== Lumican (LUM), Felis catus [A0A2I2U619] ==

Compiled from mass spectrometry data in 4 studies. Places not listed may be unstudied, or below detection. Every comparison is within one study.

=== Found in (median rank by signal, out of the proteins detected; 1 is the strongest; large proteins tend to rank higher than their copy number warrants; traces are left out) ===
  connective tissue	no. 8 of 1800 (1 study)
  adipose tissue	no. 48 of 350 (1 study)
  blood serum	no. 140 of 1600 (1 study)
  heart	no. 180 of 530 (1 study)
  renal medulla	no. 420 of 2400 (1 study)
  skeletal muscle	no. 480 of 2100 (1 study)
  renal cortex	no. 800 of 2600 (1 study)